Title: Homo sapiens CCL20 C-C motif chemokine 20 [P78556]

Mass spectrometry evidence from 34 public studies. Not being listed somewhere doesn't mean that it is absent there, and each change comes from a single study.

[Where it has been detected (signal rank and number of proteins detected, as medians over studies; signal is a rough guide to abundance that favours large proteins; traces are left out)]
* THP-1 macrophages | #1100 of 3200 (3 studies, 110 to 1100)
* HepG2 cells | #2700 of 8200 (6 studies, 1700 to 5200)
* kidney | #1700 of 2900 (1 study)
* iPSC-derived macrophages | #2500 of 5300 (1 study)
* C3A cells | #2100 of 3400 (1 study)
* granulosa cells | #3100 of 5700 (1 study)
* rectal cancer | #2600 of 4000 (1 study)
* Huh7 cells | #3800 of 8200 (5 studies, 690 to 6900)
* intestinal organoid monolayers (Homo sapiens with microbial community) | #3500 of 6300 (1 study)
* Huh7 cells (Homo sapiens with Severe acute respiratory syndrome coronavirus 2) | #3900 of 7600 (1 study)
* liver spheroids | #3500 of 5900 (1 study)
* SU.86.86 cells | #4100 of 7900 (1 study)
* primary hepatocytes | #3600 of 5400 (2 studies, 3400 to 3900)

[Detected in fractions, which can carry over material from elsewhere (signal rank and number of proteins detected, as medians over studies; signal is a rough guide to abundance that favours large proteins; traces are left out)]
* T24 cells, extracellular matrix | #69 of 880 (1 study)
* HepG2 cells, culture medium | #160 of 1100 (1 study)
* Huh7 cells, culture medium | #220 of 1400 (1 study)
* brain microvascular endothelial cells, extracellular vesicles (Homo sapiens with Escherichia coli) | #210 of 1200 (1 study)
* MIHA cells, extracellular vesicles | #290 of 1800 (1 study)
* THP-1 macrophages, lipid droplets | #380 of 1600 (1 study)
* colorectal cancer organoids, culture medium | #640 of 3700 (1 study)

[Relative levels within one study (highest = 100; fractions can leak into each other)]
* Huh7 cells 100, PLC/PRF/5 cells 90, HepG2 cells 26, Hep3B cells 21, down to HuH-1 cells 9
* Huh7 cells 100, PLC/PRF/5 cells 91, HepG2 cells 26, Hep3B cells 21, down to HuH-1 cells 9

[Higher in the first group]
* nsp15 H235A EndoU mutant vs wild-type SARS-CoV-2 (72 h) [human stem cell-derived lung alveolar type II epithelial cells]: 4-fold (n=3)
* nsp15 K290A EndoU mutant vs wild-type SARS-CoV-2 (72 h) [human stem cell-derived lung alveolar type II epithelial cells]: 4.9-fold (n=3)
* 3D culture vs 2D culture [human C3A hepatocellular carcinoma cells]: 6.8-fold (n=3)
* HSV-1 infection 36 h vs 0 h [human gingival fibroblasts cultured in vitro]: quantified only in 36 h (n=3)
* HSV-1 infection 48 h vs 0 h [human gingival fibroblasts cultured in vitro]: quantified only in 48 h (n=3)
* HSV-1 infection 72 h vs 0 h [human gingival fibroblasts cultured in vitro]: quantified only in 72 h (n=3)
* IL-1β vs vehicle control [culture medium of human HaCaT keratinocytes]: quantified only in IL-1β (n=5)
* 10 mM FAC vs untreated [human Huh7 hepatoma cells]: 1.7-fold (n=4)
* LPS and flagellin (3 h) vs untreated [preterm infant-derived intestinal epithelial organoid monolayers]: 8.3-fold (n=30)
* LPS (6 h) vs unstimulated [human iPSC-derived macrophages (KOLF2 line) differentiated in culture]: 6.3-fold (n=3)
* LPS (24 h) vs unstimulated [human iPSC-derived macrophages (KOLF2 line) differentiated in culture]: 8.4-fold (n=3)
* IL-1β priming vs unprimed [conditioned medium of placenta-derived mesenchymal stromal cells from human donors]: 38-fold (n=3)

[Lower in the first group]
* TGFB1 (10 ng/mL, 48 h) vs untreated [human HCCLM3 hepatocellular carcinoma cells]: quantified only in untreated (n=3)
* PRMT6 knockout vs none, both in JMJD5 knockout cells [human HepG2 cells]: 1.9-fold (n=3)
* 5 uM alpha-amanitin (24 h) vs DMSO control [secretome (conditioned medium) of human Huh-7 cells]: 1.7-fold (n=2)

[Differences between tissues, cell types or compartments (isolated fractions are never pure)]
* HepG2 cells vs PH5CH hepatocytes [Homo sapiens]: quantified only in HepG2 (n=3)